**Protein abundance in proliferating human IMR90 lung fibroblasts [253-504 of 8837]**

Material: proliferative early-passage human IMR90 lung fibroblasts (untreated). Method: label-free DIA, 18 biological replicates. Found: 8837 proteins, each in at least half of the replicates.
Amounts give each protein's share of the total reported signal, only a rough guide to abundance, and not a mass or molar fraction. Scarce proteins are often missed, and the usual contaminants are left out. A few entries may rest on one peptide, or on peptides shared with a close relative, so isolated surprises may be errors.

| Symbol | Accession | Share (%) | Found in |
| --- | --- | --- | --- |
| SNRPD3 | P62318 | 0.068 | 18/18 |
| FN1 | P02751 | 0.067 | 18/18 |
| NT5E | P21589 | 0.067 | 18/18 |
| HNRNPL | P14866 | 0.066 | 18/18 |
| PPP2R1A | P30153 | 0.066 | 18/18 |
| HNRNPR | O43390 | 0.066 | 18/18 |
| NAP1L1 | P55209 | 0.065 | 18/18 |
| CLIC4 | Q9Y696 | 0.065 | 18/18 |
| EIF5A | P63241 | 0.065 | 18/18 |
| STMN2 | Q93045 | 0.065 | 18/18 |
| PSMA6 | P60900 | 0.065 | 18/18 |
| XRCC6 | P12956 | 0.065 | 18/18 |
| YWHAG | P61981 | 0.065 | 18/18 |
| MAP1B | P46821 | 0.064 | 18/18 |
| IQGAP1 | P46940 | 0.064 | 18/18 |
| ERP29 | P30040 | 0.064 | 18/18 |
| VAT1 | Q99536 | 0.063 | 18/18 |
| ACTR3 | P61158 | 0.063 | 18/18 |
| FASN | P49327 | 0.063 | 18/18 |
| MAP4 | P27816 | 0.063 | 18/18 |
| DYNLL1 | P63167 | 0.062 | 18/18 |
| UGDH | O60701 | 0.062 | 18/18 |
| DYNC1H1 | Q14204 | 0.062 | 18/18 |
| HMGB1 | P09429 | 0.061 | 18/18 |
| RAB2A | P61019 | 0.061 | 18/18 |
| POLR1C | O15160 | 0.061 | 18/18 |
| BTF3 | P20290 | 0.06 | 18/18 |
| THBS1 | P07996 | 0.06 | 18/18 |
| NES | P48681 | 0.06 | 18/18 |
| COPB2 | P35606 | 0.06 | 18/18 |
| MARCKS | P29966 | 0.06 | 18/18 |
| PSMA4 | P25789 | 0.06 | 18/18 |
| SRSF1 | Q07955 | 0.06 | 18/18 |
| GARS1 | P41250 | 0.059 | 18/18 |
| TMED10 | P49755 | 0.059 | 18/18 |
| NONO | Q15233 | 0.059 | 18/18 |
| DPYSL2 | Q16555 | 0.059 | 18/18 |
| PSMA7 | O14818 | 0.059 | 18/18 |
| RPL37A | P61513 | 0.058 | 18/18 |
| PRKCSH | P14314 | 0.058 | 18/18 |
| RAB1A | P62820 | 0.058 | 18/18 |
| CCT5 | P48643 | 0.057 | 18/18 |
| RPSA | P08865 | 0.057 | 18/18 |
| PTBP1 | P26599 | 0.057 | 18/18 |
| EHD2 | Q9NZN4 | 0.057 | 18/18 |
| HSPH1 | Q92598 | 0.057 | 18/18 |
| CD47 | Q08722 | 0.057 | 18/18 |
| COPA | P53621 | 0.057 | 18/18 |
| TXNRD1 | Q16881 | 0.057 | 18/18 |
| DCTN1 | Q14203 | 0.057 | 18/18 |
| ILF3 | Q12906 | 0.057 | 18/18 |
| CAPN2 | P17655 | 0.056 | 18/18 |
| CD59 | P13987 | 0.056 | 18/18 |
| PAFAH1B2 | P68402 | 0.056 | 18/18 |
| PDLIM7 | Q9NR12 | 0.056 | 18/18 |
| CTSB | P07858 | 0.056 | 18/18 |
| BCAT1 | P54687 | 0.056 | 18/18 |
| SEC31A | O94979 | 0.056 | 18/18 |
| PA2G4 | Q9UQ80 | 0.055 | 18/18 |
| RAP2C | Q9Y3L5 | 0.055 | 18/18 |
| KPNA2 | P52292 | 0.055 | 18/18 |
| GLS | O94925 | 0.055 | 18/18 |
| COL6A1 | P12109 | 0.054 | 18/18 |
| G3BP1 | Q13283 | 0.054 | 18/18 |
| PSMC2 | P35998 | 0.054 | 18/18 |
| HNRNPA0 | Q13151 | 0.054 | 18/18 |
| MAT2A | P31153 | 0.054 | 18/18 |
| AHCY | P23526 | 0.054 | 18/18 |
| YWHAB | P31946 | 0.054 | 18/18 |
| DDX3X | O00571 | 0.054 | 18/18 |
| HSPB6 | O14558 | 0.053 | 18/18 |
| PSMB2 | P49721 | 0.053 | 18/18 |
| SSR4 | P51571 | 0.053 | 18/18 |
| MYDGF | Q969H8 | 0.053 | 18/18 |
| PSMD2 | Q13200 | 0.052 | 18/18 |
| PDLIM1 | O00151 | 0.052 | 18/18 |
| TUBB4A | P04350 | 0.052 | 18/18 |
| RPL29 | P47914 | 0.052 | 18/18 |
| SERBP1 | Q8NC51 | 0.052 | 18/18 |
| PSMD13 | Q9UNM6 | 0.052 | 18/18 |
| PGAM1 | P18669 | 0.052 | 18/18 |
| TFRC | P02786 | 0.052 | 18/18 |
| TGM2 | P21980 | 0.052 | 18/18 |
| CTTN | Q14247 | 0.052 | 18/18 |
| EIF3A | Q14152 | 0.052 | 18/18 |
| COPB1 | P53618 | 0.052 | 18/18 |
| RBM3 | P98179 | 0.052 | 18/18 |
| GOT2 | P00505 | 0.052 | 18/18 |
| RPL10 | P27635 | 0.051 | 18/18 |
| PSMC1 | P62191 | 0.051 | 18/18 |
| APMAP | Q9HDC9 | 0.051 | 18/18 |
| CSTB | P04080 | 0.051 | 18/18 |
| RANBP1 | P43487 | 0.051 | 18/18 |
| KHDRBS1 | Q07666 | 0.051 | 18/18 |
| SNRPE | P62304 | 0.05 | 18/18 |
| SSR1 | P43307 | 0.05 | 18/18 |
| NANS | Q9NR45 | 0.05 | 18/18 |
| PSMD7 | P51665 | 0.05 | 18/18 |
| FKBP1A | P62942 | 0.05 | 18/18 |
| PSMB6 | P28072 | 0.05 | 18/18 |
| ENO3 | P13929 | 0.05 | 18/18 |
| MYOF | Q9NZM1 | 0.05 | 18/18 |
| SEC23A | Q15436 | 0.049 | 18/18 |
| HEXB | P07686 | 0.049 | 18/18 |
| TPM1 | P09493 | 0.049 | 18/18 |
| FABP5 | Q01469 | 0.049 | 18/18 |
| EIF4H | Q15056 | 0.049 | 18/18 |
| PSMB3 | P49720 | 0.049 | 18/18 |
| AKAP17A | Q02040 | 0.049 | 18/18 |
| FUS | P35637 | 0.049 | 18/18 |
| SEC22B | O75396 | 0.048 | 18/18 |
| KIF2A | O00139 | 0.048 | 18/18 |
| ANP32B | Q92688 | 0.048 | 18/18 |
| EIF3E | P60228 | 0.048 | 18/18 |
| DDX5 | P17844 | 0.048 | 18/18 |
| SRM | P19623 | 0.048 | 18/18 |
| MATR3 | P43243 | 0.048 | 18/18 |
| RRBP1 | Q9P2E9 | 0.048 | 18/18 |
| UBE2N | P61088 | 0.048 | 18/18 |
| MYADM | Q96S97 | 0.048 | 18/18 |
| DLD | P09622 | 0.047 | 18/18 |
| PSMA3 | P25788 | 0.047 | 18/18 |
| ATP5PO | P48047 | 0.047 | 18/18 |
| HNRNPH3 | P31942 | 0.046 | 18/18 |
| PEPD | P12955 | 0.046 | 18/18 |
| HDLBP | Q00341 | 0.046 | 18/18 |
| ELAVL1 | Q15717 | 0.046 | 18/18 |
| NUTF2 | P61970 | 0.046 | 18/18 |
| RPL13A | P40429 | 0.046 | 18/18 |
| COL1A2 | P08123 | 0.046 | 18/18 |
| MIF | P14174 | 0.046 | 18/18 |
| ITGA2 | P17301 | 0.046 | 18/18 |
| PFN2 | P35080 | 0.045 | 18/18 |
| IPO5 | O00410 | 0.045 | 18/18 |
| ESYT1 | Q9BSJ8 | 0.045 | 18/18 |
| RALY | Q9UKM9 | 0.045 | 18/18 |
| UGGT2 | Q9NYU1 | 0.045 | 18/18 |
| C1QBP | Q07021 | 0.045 | 18/18 |
| DBN1 | Q16643 | 0.045 | 18/18 |
| LMNB1 | P20700 | 0.045 | 18/18 |
| CNN3 | Q15417 | 0.044 | 18/18 |
| COPG1 | Q9Y678 | 0.044 | 18/18 |
| ANXA11 | P50995 | 0.044 | 18/18 |
| POLD1 | P28340 | 0.044 | 18/18 |
| STT3A | P46977 | 0.044 | 18/18 |
| RAC1 | P63000 | 0.044 | 18/18 |
| SRSF7 | Q16629 | 0.044 | 18/18 |
| PSMB5 | P28074 | 0.044 | 18/18 |
| DDX39B | Q13838 | 0.043 | 18/18 |
| CACYBP | Q9HB71 | 0.043 | 18/18 |
| TUFM | P49411 | 0.043 | 18/18 |
| ATIC | P31939 | 0.043 | 18/18 |
| ATP5PD | O75947 | 0.043 | 18/18 |
| PSMA5 | P28066 | 0.043 | 18/18 |
| KHSRP | Q92945 | 0.043 | 18/18 |
| CDC42 | P60953 | 0.043 | 18/18 |
| RPS15 | P62841 | 0.043 | 18/18 |
| PDLIM5 | Q96HC4 | 0.042 | 18/18 |
| FDPS | P14324 | 0.042 | 18/18 |
| VPS35 | Q96QK1 | 0.042 | 18/18 |
| ARCN1 | P48444 | 0.042 | 18/18 |
| EIF3B | P55884 | 0.042 | 18/18 |
| CAPNS1 | P04632 | 0.042 | 18/18 |
| YWHAH | Q04917 | 0.042 | 18/18 |
| ENOPH1 | Q9UHY7 | 0.042 | 18/18 |
| NME1 | P15531 | 0.042 | 18/18 |
| GLO1 | Q04760 | 0.042 | 18/18 |
| SLC3A2 | P08195 | 0.041 | 18/18 |
| SNRPD2 | P62316 | 0.041 | 18/18 |
| SLC1A5 | Q15758 | 0.041 | 18/18 |
| RBMX | P38159 | 0.041 | 18/18 |
| SNRPD1 | P62314 | 0.041 | 18/18 |
| HNRNPH1 | P31943 | 0.041 | 18/18 |
| ALYREF | Q86V81 | 0.041 | 18/18 |
| HMGA1 | P17096 | 0.041 | 18/18 |
| DEK | P35659 | 0.041 | 18/18 |
| EIF3F | O00303 | 0.041 | 18/18 |
| UBE2L3 | P68036 | 0.041 | 18/18 |
| PRDX5 | P30044 | 0.041 | 18/18 |
| PSMB4 | P28070 | 0.041 | 18/18 |
| PRMT1 | Q99873 | 0.041 | 18/18 |
| PSMC5 | P62195 | 0.041 | 18/18 |
| MGST1 | P10620 | 0.04 | 18/18 |
| PABPC1 | P11940 | 0.04 | 18/18 |
| SEC61A1 | P61619 | 0.04 | 18/18 |
| MAPRE1 | Q15691 | 0.04 | 18/18 |
| RCN1 | Q15293 | 0.04 | 18/18 |
| RAB1B | Q9H0U4 | 0.04 | 18/18 |
| AP2B1 | P63010 | 0.04 | 18/18 |
| NPEPPS | P55786 | 0.04 | 18/18 |
| FLNB | O75369 | 0.04 | 18/18 |
| PHGDH | O43175 | 0.04 | 18/18 |
| LAP3 | P28838 | 0.04 | 18/18 |
| RPS29 | P62273 | 0.04 | 18/18 |
| IMPDH2 | P12268 | 0.04 | 18/18 |
| SHMT2 | P34897 | 0.039 | 18/18 |
| GSN | P06396 | 0.039 | 18/18 |
| SYPL1 | Q16563 | 0.039 | 18/18 |
| HBS1L | Q9Y450 | 0.039 | 18/18 |
| PAFAH1B3 | Q15102 | 0.039 | 18/18 |
| CSE1L | P55060 | 0.039 | 18/18 |
| PAICS | P22234 | 0.039 | 18/18 |
| TUBB2A | Q13885 | 0.039 | 18/18 |
| HNRNPF | P52597 | 0.039 | 18/18 |
| PBK | Q96KB5 | 0.039 | 18/18 |
| COL12A1 | Q99715 | 0.038 | 18/18 |
| RAB5C | P51148 | 0.038 | 18/18 |
| EIF4G1 | Q04637 | 0.038 | 18/18 |
| COX5A | P20674 | 0.038 | 18/18 |
| TSPAN3 | O60637 | 0.038 | 18/18 |
| EIF2S1 | P05198 | 0.038 | 18/18 |
| PSMC3 | P17980 | 0.038 | 18/18 |
| CD151 | P48509 | 0.038 | 18/18 |
| IPO7 | O95373 | 0.038 | 18/18 |
| SURF4 | O15260 | 0.038 | 18/18 |
| MYO1C | O00159 | 0.038 | 18/18 |
| MGST3 | O14880 | 0.038 | 18/18 |
| UBE2D3 | P61077 | 0.038 | 18/18 |
| TXNDC17 | Q9BRA2 | 0.038 | 18/18 |
| CBR3 | O75828 | 0.037 | 18/18 |
| USP14 | P54578 | 0.037 | 18/18 |
| MTHFD1 | P11586 | 0.037 | 18/18 |
| EHD1 | Q9H4M9 | 0.037 | 18/18 |
| CBR1 | P16152 | 0.037 | 18/18 |
| SNRNP70 | P08621 | 0.037 | 18/18 |
| SF3B3 | Q15393 | 0.037 | 18/18 |
| COX4I1 | P13073 | 0.037 | 18/18 |
| LRRK1 | Q38SD2 | 0.037 | 16/18 |
| FUBP1 | Q96AE4 | 0.037 | 18/18 |
| HNRNPDL | O14979 | 0.037 | 18/18 |
| ACTR1A | P61163 | 0.037 | 18/18 |
| RPN2 | P04844 | 0.037 | 18/18 |
| COL6A2 | P12110 | 0.036 | 18/18 |
| NIBAN2 | Q96TA1 | 0.036 | 18/18 |
| CAVIN3 | Q969G5 | 0.036 | 18/18 |
| ESD | P10768 | 0.036 | 18/18 |
| RANGAP1 | P46060 | 0.036 | 18/18 |
| CUTA | O60888 | 0.036 | 18/18 |
| AP2M1 | Q96CW1 | 0.036 | 18/18 |
| EIF3I | Q13347 | 0.036 | 18/18 |
| TMEM33 | P57088 | 0.036 | 18/18 |
| ETF1 | P62495 | 0.036 | 18/18 |
| CMPK1 | P30085 | 0.036 | 18/18 |
| VAPA | Q9P0L0 | 0.036 | 18/18 |
| SERPINB6 | P35237 | 0.036 | 18/18 |
| GEMIN5 | Q8TEQ6 | 0.036 | 18/18 |
| PLD3 | Q8IV08 | 0.036 | 18/18 |
| DDX17 | Q92841 | 0.036 | 18/18 |
| CROCC | Q5TZA2 | 0.036 | 18/18 |
| MAPK1 | P28482 | 0.036 | 18/18 |
| NARS1 | O43776 | 0.035 | 18/18 |
| PSMD8 | P48556 | 0.035 | 18/18 |